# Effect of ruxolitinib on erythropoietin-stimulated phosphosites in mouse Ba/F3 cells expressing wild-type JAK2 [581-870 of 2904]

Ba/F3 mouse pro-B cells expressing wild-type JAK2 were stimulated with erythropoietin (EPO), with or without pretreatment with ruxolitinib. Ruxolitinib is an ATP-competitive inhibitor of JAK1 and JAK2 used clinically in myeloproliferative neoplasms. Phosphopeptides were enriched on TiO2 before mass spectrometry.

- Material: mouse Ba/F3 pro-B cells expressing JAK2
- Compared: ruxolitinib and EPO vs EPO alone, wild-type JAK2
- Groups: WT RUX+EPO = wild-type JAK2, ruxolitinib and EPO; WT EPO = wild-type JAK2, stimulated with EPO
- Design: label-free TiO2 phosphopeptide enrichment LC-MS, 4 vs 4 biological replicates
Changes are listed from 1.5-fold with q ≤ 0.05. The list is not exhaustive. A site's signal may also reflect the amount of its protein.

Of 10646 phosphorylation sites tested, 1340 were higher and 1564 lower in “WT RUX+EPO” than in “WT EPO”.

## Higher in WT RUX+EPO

| Gene | Site | Accession | Fold change | Same direction in | q |
| --- | --- | --- | --- | --- | --- |
| Rsf1 | S1359 and/or S1375 | E9Q4Y2 | 3.2× | 3/3 | 0.006 |
| Samsn1 | S41 | P57725 | 3.2× | 4/4 | 0.001 |
| Ehmt2 | S466 | Q9Z148 | 3.2× | 3/3 | 0.006 |
| Dock10 | S1289 | Q8BZN6 | 3.2× | 4/4 | 0.003 |
| Zc3hav1 | T263 | Q3UPF5 | 3.2× | 4/4 | 0.008 |
| Nfrkb | S351 | Q6PIJ4 | 3.2× | 4/4 | 0.02 |
| Gramd1a | S269 | Q8VEF1 | 3.2× | 4/4 | 0.006 |
| Gramd1a | S265 | Q8VEF1 | 3.2× | 4/4 | 0.006 |
| Pias1 | S466 and/or S467 | O88907 | 3.2× | 4/4 | 0.002 |
| Pias1 | S468 | O88907 | 3.2× | 4/4 | 0.002 |
| Ino80 | S51 | Q6ZPV2 | 3.2× | 4/4 | 0.02 |
| Gripap1 | S653 | Q8VD04 | 3.2× | 4/4 | 0.02 |
| Smg9 | S2 | Q9DB90 | 3.2× | 2/2 | 0.02 |
| Mink1 | S720 | Q9JM52 | 3.2× | 4/4 | 0.005 |
| Rabgef1 | S124 | Q9JM13 | 3.2× | 4/4 | 0.003 |
| Palm | S345 | Q9Z0P4 | 3.1× | 4/4 | 0.006 |
| Scaf1 | S819 | Q5U4C3 | 3.1× | 4/4 | 0.002 |
| Scrib | S1212 | Q80U72 | 3.1× | 3/3 | 0.01 |
| Dbr1 | S491 | Q923B1 | 3.1× | 4/4 | 0.007 |
| Sipa1l1 | S258 | Q8C0T5 | 3.1× | 4/4 | 0.001 |
| Sipa1l1 | S1149 | Q8C0T5 | 3.1× | 3/3 | 0.002 |
| Ncor1 | T1378 | Q60974 | 3.1× | 4/4 | 0.0003 |
| Erc1 | S21 | Q99MI1 | 3.1× | 4/4 | 0.0002 |
| Hrh1 | T346 | P70174 | 3.1× | 3/3 | 0.01 |
| Renbp | S409 | P82343 | 3.1× | 3/3 | 0.04 |
| Ncapd3 | S1393 | Q6ZQK0 | 3.1× | 3/3 | 0.005 |
| Lmna | S406 | P48678 | 3.1× | 4/4 | 0.009 |
| Nsmce4a | S373 | G3XA30 | 3.1× | 3/3 | 0.02 |
| Ubxn7 | S373 | Q6P5G6 | 3× | 3/3 | 0.004 |
| Rcsd1 | S123 | Q3UZA1 | 3× | 4/4 | 0.001 |
| Deaf1 | S177 | Q9Z1T5 | 3× | 4/4 | 0.01 |
| Zeb2 | T782 | Q9R0G7 | 3× | 4/4 | 0.01 |
| Washc2 | S1172 and/or S1173 | Q6PGL7 | 3× | 4/4 | 0.0007 |
| Mcm2 | S31 | P97310 | 3× | 4/4 | 0.004 |
| Nusap1 | S318 | Q9ERH4 | 3× | 4/4 | 0.0008 |
| Nusap1 | T323 | Q9ERH4 | 3× | 4/4 | 0.0008 |
| Hide1 | S209 | Q75VT8 | 3× | 4/4 | 0.002 |
| Appl1 | S401 | Q8K3H0 | 3× | 4/4 | 0.007 |
| Recql5 | S783 | Q8VID5 | 3× | 4/4 | 0.0007 |
| Rbsn | S229 and/or S232 | Q80Y56 | 3× | 2/2 | 0.04 |
| Bms1 | S646 | Q6PGF5 | 3× | 4/4 | 0.0004 |
| Tlk2 | S38 | O55047 | 3× | 2/2 | 0.04 |
| Tbc1d10a | S445 | P58802 | 3× | 4/4 | 0.03 |
| Top2b | T1390 | Q64511 | 3× | 4/4 | 0.05 |
| Mtmr2 | S6 | Q9Z2D1 | 3× | 4/4 | 0.03 |
| Zfpm1 | T666 | O35615 | 3× | 4/4 | 0.05 |
| Mga | S1415 | A2AWL7 | 3× | 4/4 | 0.006 |
| Ralgapb | S719 | Q8BQZ4 | 3× | 4/4 | 0.009 |
| Gtpbp1 | S8 | O08582 | 3× | 4/4 | 0.0002 |
| Gripap1 | S634 | Q8VD04 | 3× | 4/4 | 0.002 |
| Atxn3 | S268 | Q9CVD2 | 2.9× | 4/4 | 0.0002 |
| Hira | S534 | Q61666 | 2.9× | 4/4 | 0.03 |
| Micall1 | T477 | Q8BGT6 | 2.9× | 4/4 | 0.003 |
| Phldb1 | S553 and/or S557 | Q6PDH0 | 2.9× | 4/4 | 0.0002 |
| Scaf1 | T948 | Q5U4C3 | 2.9× | 4/4 | 0.008 |
| Top2b | S1453 | Q64511 | 2.9× | 4/4 | 0.002 |
| Slc12a6 | S32 | Q924N4 | 2.9× | 4/4 | 0.009 |
| Zc3hav1 | S257 | Q3UPF5 | 2.9× | 4/4 | 0.003 |
| Synj1 | T1048 | Q8CHC4 | 2.9× | 4/4 | 0.0002 |
| Ppp1r35 | S48 | Q9D8C8 | 2.9× | 4/4 | 0.001 |
| Cic | S1807 | Q924A2 | 2.9× | 4/4 | 0.0003 |
| Rgs14 | S198 | P97492 | 2.9× | 2/2 | 0.006 |
| Clasp2 | S547 | Q8BRT1 | 2.9× | 4/4 | 0.01 |
| Dcaf5 | S531 and/or S533 | Q80T85 | 2.9× | 4/4 | 0.01 |
| Slc12a6 | S29 | Q924N4 | 2.9× | 4/4 | 0.005 |
| Top2b | S1448 | Q64511 | 2.9× | 4/4 | 0.006 |
| Zfp280b | S112 and/or S116 | Q505F4 | 2.8× | 4/4 | 0.0009 |
| Ppfia1 | S1211 | B2RXW8 | 2.8× | 4/4 | 0.009 |
| Senp3 | S206 | Q9EP97 | 2.8× | 4/4 | 0.001 |
| Zfpm1 | S805 | O35615 | 2.8× | 4/4 | 0.009 |
| Atxn3 | S273 | Q9CVD2 | 2.8× | 4/4 | 0.0003 |
| Tfe3 | S545 | Q64092 | 2.8× | 4/4 | 0.0003 |
| Ncor1 | S2198 | Q60974 | 2.8× | 4/4 | 0.001 |
| Rgs14 | S199 | P97492 | 2.8× | 4/4 | 0.0004 |
| Eif2d | S238 and/or S241 | Q61211 | 2.8× | 4/4 | 0.0006 |
| Bms1 | S642 | Q6PGF5 | 2.8× | 4/4 | 0.0003 |
| Lmna | S409 | P48678 | 2.8× | 3/3 | 0.01 |
| Rab44 | S516 | Q8CB87 | 2.8× | 4/4 | 0.005 |
| Dock10 | S1295 | Q8BZN6 | 2.8× | 4/4 | 0.0001 |
| Mdc1 | S1128 and/or T1132 | Q5PSV9 | 2.8× | 3/3 | 0.008 |
| Tmc8 | S673 | Q7TN58 | 2.8× | 4/4 | 0.008 |
| Sptbn1 | T2186 | Q62261 | 2.8× | 4/4 | 0.02 |
| Aff4 | S698 and/or S701 | Q9ESC8 | 2.8× | 4/4 | 0.0008 |
| Arid3a | T132 | Q62431 | 2.8× | 2/2 | 0.009 |
| Champ1 | S108 | Q8K327 | 2.8× | 4/4 | 0.02 |
| Vps13a | T831 | Q5H8C4 | 2.8× | 4/4 | 0.004 |
| Cep170 | S922 and/or S925 | Q6A065 | 2.8× | 4/4 | 0.001 |
| Nedd4l | S512 | Q8CFI0 | 2.8× | 4/4 | 0.0002 |
| Rif1 | S1538 | Q6PR54 | 2.7× | 4/4 | 0.0007 |
| Cep170b | T537 | Q80U49 | 2.7× | 4/4 | 0.002 |
| Patl1 | T178 | Q3TC46 | 2.7× | 4/4 | 0.007 |
| Phactr4 | S285 | Q501J7 | 2.7× | 4/4 | 0.009 |
| Rbl2 | S410 | Q64700 | 2.7× | 4/4 | 0.03 |
| Foxk2 | S415 | Q3UCQ1 | 2.7× | 4/4 | 0.02 |
| Anln | S334 | Q8K298 | 2.7× | 3/3 | 0.01 |
| E2f6 | S12 | O54917 | 2.7× | 4/4 | 0.002 |
| Bicra | S757 | F8VPZ9 | 2.7× | 4/4 | 0.002 |
| Eif5b | T287 | Q05D44 | 2.7× | 4/4 | 0.003 |
| Tmem154 | S110 | Q8C4Q9 | 2.7× | 4/4 | 0.006 |
| Kars1 | S592 | Q99MN1 | 2.7× | 4/4 | 0.02 |
| Myo18a | S1966 and/or S1970 | Q9JMH9 | 2.7× | 4/4 | 0.002 |
| Sptbn1 | S2318 | Q62261 | 2.7× | 4/4 | 0.002 |
| Exoc7 | S250 | O35250 | 2.7× | 4/4 | 0.003 |
| Bard1 | T381 | O70445 | 2.7× | 4/4 | 0.04 |
| Glcci1 | S384 | Q8K3I9 | 2.7× | 4/4 | 0.007 |
| Mcm2 | S26 | P97310 | 2.7× | 4/4 | 0.03 |
| Mast4 | S1382 | Q811L6 | 2.7× | 4/4 | 0.005 |
| Gmip | S924 | Q6PGG2 | 2.7× | 3/3 | 0.003 |
| Card9 | S431 | A2AIV8 | 2.7× | 3/3 | 0.01 |
| Vps13b | S998 and/or S1001 | Q80TY5 | 2.7× | 3/3 | 0.004 |
| Nfrkb | S347 | Q6PIJ4 | 2.7× | 4/4 | 0.03 |
| Dock10 | S1292 | Q8BZN6 | 2.7× | 4/4 | 0.0001 |
| Zeb1 | S678 | Q64318 | 2.7× | 4/4 | 0.0002 |
| Arhgap6 | S665 | O54834 | 2.7× | 4/4 | 0.05 |
| Stambpl1 | S242 | Q76N33 | 2.7× | 4/4 | 0.0004 |
| Top2b | S1460 | Q64511 | 2.7× | 4/4 | 0.006 |
| Rb1cc1 | S643 | Q9ESK9 | 2.6× | 2/2 | 0.008 |
| Rb1 | S605 | P13405 | 2.6× | 4/4 | 0.01 |
| Rb1 | T816 | P13405 | 2.6× | 4/4 | 0.0009 |
| Gtf2f1 | T437 | Q3THK3 | 2.6× | 4/4 | 0.03 |
| Lmtk2 | S1276 and/or S1277 and/or S1279 | Q3TYD6 | 2.6× | 4/4 | 0.001 |
| Depdc5 | S496 | P61460 | 2.6× | 4/4 | 0.005 |
| Crocc | S1489 | Q8CJ40 | 2.6× | 4/4 | 0.003 |
| Ranbp2 | S2641 | Q9ERU9 | 2.6× | 4/4 | 0.04 |
| Ncor2 | S2469 and/or S2471 | Q9WU42 | 2.6× | 4/4 | 0.005 |
| Tbc1d10a | S407 | P58802 | 2.6× | 4/4 | 0.001 |
| Irs2 | S303 | P81122 | 2.6× | 3/3 | 0.04 |
| Smn1 | S10 | P97801 | 2.6× | 4/4 | 0.0005 |
| Nisch | S545 and/or S548 | Q80TM9 | 2.6× | 4/4 | 0.002 |
| Sipa1l3 | S94 | G3X9J0 | 2.6× | 4/4 | 0.0009 |
| Lst1 | S64 | O08843 | 2.6× | 4/4 | 0.005 |
| Eml4 | S146 | Q3UMY5 | 2.6× | 4/4 | 0.0004 |
| Chd8 | S2213 | Q09XV5 | 2.6× | 4/4 | 0.0003 |
| Dph2 | S191 | Q9CR25 | 2.6× | 4/4 | 0.004 |
| Nedd4l | S508 | Q8CFI0 | 2.6× | 4/4 | 0.0002 |
| Chd1 | S1684 | P40201 | 2.6× | 2/2 | 0.03 |
| Zdhhc5 | S693 | Q8VDZ4 | 2.6× | 3/3 | 0.03 |
| Srrm1 | S733 | Q52KI8 | 2.6× | 4/4 | 0.04 |
| Parg | S256 and/or S259 | O88622 | 2.6× | 4/4 | 0.02 |
| Map7d1 | S552 | A2AJI0 | 2.6× | 4/4 | 0.01 |
| Tcp1 | S551 | P11983 | 2.6× | 4/4 | 0.001 |

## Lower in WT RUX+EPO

| Gene | Residue | Accession | Fold change | Same direction in | q |
| --- | --- | --- | --- | --- | --- |
| Dnmt1 | S254 | P13864 | 5× | 4/4 | 0.02 |
| Htatsf1 | S388 | Q8BGC0 | 5× | 4/4 | 0.0002 |
| Stmn1 | S25 | P54227 | 5× | 4/4 | 0.0001 |
| Rb1 | S617 | P13405 | 5× | 4/4 | 0.0005 |
| Sun2 | S12 | Q8BJS4 | 4.9× | 3/3 | 0.0002 |
| Cnnm4 | S661 | Q69ZF7 | 4.9× | 3/3 | 0.0005 |
| Fam76b | S148 | Q80XP8 | 4.9× | 4/4 | 0.0007 |
| Cep170 | T1047 | Q6A065 | 4.9× | 2/2 | 0.005 |
| Mrnip | S132 | Q9D1F5 | 4.9× | 3/3 | 0.0001 |
| Dock5 | S1755 | B2RY04 | 4.9× | 2/2 | 0.003 |
| Sub1 | S12 | P11031 | 4.9× | 3/3 | 0.03 |
| Pom121 | S441 | Q8K3Z9 | 4.8× | 4/4 | 0.01 |
| Cbx5 | S93 | Q61686 | 4.8× | 4/4 | 0.002 |
| Dlgap5 | S328 | Q8K4R9 | 4.8× | 3/3 | 0.003 |
| Setd1a | T1174 and/or S1176 | E9PYH6 | 4.8× | 2/2 | 0.004 |
| Add1 | S12 | Q9QYC0 | 4.8× | 4/4 | 0.0001 |
| Rif1 | S1565 | Q6PR54 | 4.8× | 4/4 | 0.0001 |
| Arhgap19 | S420 | Q8BRH3 | 4.8× | 2/2 | 0.008 |
| Bcl9 | S102 | Q9D219 | 4.8× | 2/2 | 0.005 |
| Zc3hc1 | S409 | Q80YV2 | 4.7× | 4/4 | 0.04 |
| H3-3a | S29 | P84244 | 4.7× | 4/4 | 0.0008 |
| Pbrm1 | S948 | Q8BSQ9 | 4.7× | 3/3 | 0.0009 |
| Cep170 | T257 | Q6A065 | 4.7× | 4/4 | 0.03 |
| Tbc1d4 | S758 | Q8BYJ6 | 4.7× | 3/3 | 0.001 |
| Nipbl | S256 | Q6KCD5 | 4.7× | 2/2 | 0.02 |
| Cep170 | S1048 | Q6A065 | 4.7× | 3/3 | 0.01 |
| Map3k3 | S166 | Q61084 | 4.7× | 4/4 | 0.04 |
| Bod1l | S240 | E9Q6J5 | 4.6× | 4/4 | 0.0002 |
| Srpra | S295 | Q9DBG7 | 4.6× | 4/4 | 0.02 |
| Bckdk | S31 | O55028 | 4.6× | 4/4 | 0.001 |
| Rbl1 | S979 | Q64701 | 4.6× | 2/2 | 0.01 |
| Nbeal2 | S2730 | Q6ZQA0 | 4.6× | 3/3 | 0.0003 |
| Lrrfip1 | S284 | Q3UZ39 | 4.5× | 3/3 | 0.02 |
| Rad23b | S160 | P54728 | 4.5× | 4/4 | 0.001 |
| Tpr | S2223 | F6ZDS4 | 4.5× | 4/4 | 0.0002 |
| Tom1 | S405 | O88746 | 4.5× | 3/3 | 0.002 |
| Cep170 | S256 | Q6A065 | 4.5× | 4/4 | 0.004 |
| Cenpa | S26 | O35216 | 4.5× | 3/3 | 0.0002 |
| Hells | S498 | Q60848 | 4.5× | 4/4 | 0.002 |
| Sos1 | S1082 | Q62245 | 4.5× | 4/4 | 0.0002 |
| Pxn | S83 | Q8VI36 | 4.5× | 4/4 | 0.0001 |
| Hmgn2 | S29 | P09602 | 4.4× | 4/4 | 0.001 |
| Ssrp1 | S667 | Q08943 | 4.4× | 4/4 | 0.001 |
| Phf14 | S828 | Q9D4H9 | 4.4× | 4/4 | 0.0003 |
| Melk | S452 | Q61846 | 4.4× | 3/3 | 0.0004 |
| Caap1 | S68 | Q8VDY9 | 4.4× | 4/4 | 0.04 |
| Limk2 | S298 | O54785 | 4.4× | 3/3 | 0.005 |
| Cep170 | S1150 | Q6A065 | 4.4× | 2/2 | 0.002 |
| Vav1 | S446 | P27870 | 4.4× | 2/2 | 0.04 |
| Rhbdf2 | S83 | Q80WQ6 | 4.4× | 4/4 | 0.003 |
| Cic | S1080 | Q924A2 | 4.4× | 4/4 | 0.0004 |
| Cep131 | S47 | Q62036 | 4.4× | 3/3 | 0.004 |
| Gsk3b | S9 | Q9WV60 | 4.3× | 3/3 | 0.0003 |
| Cdca8 | S164 | Q8BHX3 | 4.3× | 4/4 | 0.0004 |
| Rbbp6 | S247 | P97868 | 4.3× | 4/4 | 0.006 |
| Rbbp6 | S248 | P97868 | 4.3× | 4/4 | 0.006 |
| Srrm2 | S2224 | Q8BTI8 | 4.3× | 4/4 | 0.002 |
| Ncaph | S25 | Q8C156 | 4.3× | 4/4 | 0.002 |
| Tbc1d2b | S959 | Q3U0J8 | 4.3× | 4/4 | 0.004 |
| Rbm15 | S723 | Q0VBL3 | 4.3× | 2/2 | 0.002 |
| Rps20 | T9 | P60867 | 4.3× | 4/4 | 0.001 |
| Plekhm1 | S436 | Q7TSI1 | 4.3× | 2/2 | 0.002 |
| Morc2a | S737 | Q69ZX6 | 4.3× | 4/4 | 0.0003 |
| Nop56 | S554 | Q9D6Z1 | 4.2× | 4/4 | 0.0002 |
| Aak1 | S676 | Q3UHJ0 | 4.2× | 3/3 | 0.02 |
| Smg7 | S732 | Q5RJH6 | 4.2× | 2/2 | 0.003 |
| Prrc2a | S759 | Q7TSC1 | 4.2× | 4/4 | 0.008 |
| Abl2 | S819 | Q4JIM5 | 4.2× | 4/4 | 0.001 |
| Map7d1 | S454 | A2AJI0 | 4.2× | 3/3 | 0.005 |
| Zdhhc5 | S694 | Q8VDZ4 | 4.1× | 3/3 | 0.004 |
| Plekhm1 | S433 | Q7TSI1 | 4.1× | 4/4 | 0.0002 |
| Ccar2 | S124 | Q8VDP4 | 4.1× | 4/4 | 0.0008 |
| Tbkbp1 | S393 | A2A9T0 | 4.1× | 4/4 | 0.004 |
| Bod1l | S236 | E9Q6J5 | 4.1× | 4/4 | 0.0003 |
| Gtf3c1 | S1477 | Q8K284 | 4.1× | 4/4 | 0.001 |
| Zcchc8 | S501 | Q9CYA6 | 4.1× | 4/4 | 0.01 |
| Helb | S1026 | Q6NVF4 | 4.1× | 2/2 | 0.005 |
| Cert1 | S377 | Q9EQG9 | 4.1× | 4/4 | 0.0005 |
| Exoc4 | S32 | O35382 | 4× | 2/2 | 0.001 |
| Rhox5 | S141 | P52651 | 4× | 4/4 | 0.0002 |
| Nelfe | S115 | P19426 | 4× | 4/4 | 0.0001 |
| Trip12 | T1065 | G5E870 | 4× | 3/3 | 0.002 |
| Mki67 | S277 | E9PVX6 | 4× | 4/4 | 0.009 |
| Cdc27 | S365 | A2A6Q5 | 4× | 2/2 | 0.004 |
| Arhgef2 | S781 | Q60875 | 4× | 4/4 | 0.0002 |
| Riox1 | S107 | Q9JJF3 | 4× | 4/4 | 0.0003 |
| Rps6ka3 | S369 | P18654 | 4× | 4/4 | 5e-05 |
| Atg2b | S494 | Q80XK6 | 4× | 4/4 | 0.001 |
| Dennd4c | S971 | A6H8H2 | 4× | 2/2 | 0.02 |
| Srrm2 | S744 | Q8BTI8 | 4× | 3/3 | 0.006 |
| Sh3gl1 | S288 | Q62419 | 4× | 3/3 | 0.01 |
| Dennd1c | S703 | Q8CFK6 | 3.9× | 2/2 | 0.008 |
| Mtdh | S297 | Q80WJ7 | 3.9× | 4/4 | 0.0001 |
| Dennd4a | S1194 | E9Q8V6 | 3.9× | 3/3 | 0.02 |
| Cenpu | S6 and/or S10 | Q8C4M7 | 3.9× | 3/3 | 0.002 |
| Eif4enif1 | S355 | Q9EST3 | 3.9× | 2/2 | 0.002 |
| Arfgap1 | S246 | Q9EPJ9 | 3.9× | 2/2 | 0.004 |
| Dock8 | S2097 | Q8C147 | 3.9× | 4/4 | 0.0002 |
| Wdr20 | S481 | Q9D5R2 | 3.9× | 2/2 | 0.02 |
| Rps6kb1 | T444 | Q8BSK8 | 3.9× | 4/4 | 0.0003 |
| Top2a | S1105 | Q01320 | 3.9× | 4/4 | 0.005 |
| Slc35e1 | S363 | Q8CD26 | 3.9× | 2/2 | 0.03 |
| Alkbh5 | S70 | Q3TSG4 | 3.9× | 3/3 | 0.03 |
| Tmc8 | S658 | Q7TN58 | 3.9× | 4/4 | 0.001 |
| Pim2 | S70 | Q62070 | 3.8× | 4/4 | 0.0004 |
| L3mbtl3 | T609 | Q8BLB7 | 3.8× | 3/3 | 0.0002 |
| Eif4enif1 | S352 | Q9EST3 | 3.8× | 2/2 | 0.005 |
| Ptpn12 | S606 | P35831 | 3.8× | 4/4 | 0.002 |
| Cbx8 | S229 | Q9QXV1 | 3.8× | 4/4 | 0.0006 |
| Akap13 | S2525 | E9Q394 | 3.8× | 2/2 | 0.01 |
| Larp1 | S198 | Q6ZQ58 | 3.8× | 3/3 | 0.02 |
| Mki67 | S337 | E9PVX6 | 3.8× | 4/4 | 0.006 |
| Foxo3 | S252 | Q9WVH4 | 3.8× | 2/2 | 0.002 |
| Pola1 | S192 | P33609 | 3.8× | 2/2 | 0.01 |
| Atf2 | S44 | P16951 | 3.8× | 4/4 | 0.0002 |
| Rad23b | T155 | P54728 | 3.8× | 4/4 | 0.001 |
| Lrch4 | S513 | Q921G6 | 3.8× | 4/4 | 0.002 |
| Cep350 | S1256 and/or S1259 | E9Q309 | 3.8× | 4/4 | 0.0003 |
| Top2a | S1371 | Q01320 | 3.8× | 3/3 | 0.004 |
| Hbp1 | S380 | Q8R316 | 3.8× | 2/2 | 0.01 |
| Tbc1d5 | S565 | Q80XQ2 | 3.8× | 4/4 | 0.04 |
| Etv3 | S139 | Q8R4Z4 | 3.8× | 4/4 | 0.0001 |
| Phf13 | S123 | Q8K2W6 | 3.8× | 2/2 | 0.01 |
| Mrtfa | S606 | Q8K4J6 | 3.8× | 4/4 | 0.0003 |
| Dennd4a | S1196 | E9Q8V6 | 3.7× | 2/2 | 0.01 |
| Ppp1r13l | S113 | Q5I1X5 | 3.7× | 4/4 | 0.0002 |
| Ranbp3 | S58 | Q9CT10 | 3.7× | 4/4 | 0.0002 |
| Sh3bp1 | S632 | P55194 | 3.7× | 3/3 | 0.002 |
| Dgkz | S706 | Q80UP3 | 3.7× | 4/4 | 0.008 |
| Bmi1 | S314 | P25916 | 3.7× | 4/4 | 0.008 |
| Nadk | S64 | P58058 | 3.7× | 4/4 | 0.0005 |
| Nelfa | T277 | Q8BG30 | 3.7× | 4/4 | 0.0008 |
| Pcm1 | S380 | Q9R0L6 | 3.7× | 3/3 | 0.0006 |
| Gramd1a | S12 | Q8VEF1 | 3.7× | 3/3 | 0.03 |
| Riok1 | S43 | Q922Q2 | 3.7× | 4/4 | 0.004 |
| Spen | S1074 | Q62504 | 3.6× | 4/4 | 0.001 |
| Spen | S869 | Q62504 | 3.6× | 4/4 | 0.001 |
| Itfg2 | S104 | Q91WI7 | 3.6× | 4/4 | 0.01 |
| Phc3 | S676 | Q8CHP6 | 3.6× | 3/3 | 0.0008 |
| Ctdspl2 | S9 | Q8BG15 | 3.6× | 4/4 | 0.002 |

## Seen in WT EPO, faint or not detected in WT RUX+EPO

| Symbol | Residue | Protein id | Replicates detected |
| --- | --- | --- | --- |
| Gigyf1 | S137 | Q99MR1 | 4/4 |
| Anln | S259 | Q8K298 | 4/4 |
| Lcp1 | S7 | Q61233 | 4/4 |
| Cdk17 | S137 | Q8K0D0 | 4/4 |
| Myo1g | S998 | Q5SUA5 | 4/4 |
| Aars1 | S249 | Q8BGQ7 | 4/4 |
| Hirip3 | S96 | Q8BLH7 | 4/4 |
| Hspbp1 | S349 | Q99P31 | 4/4 |
| Kif15 | S1141 | Q6P9L6 | 4/4 |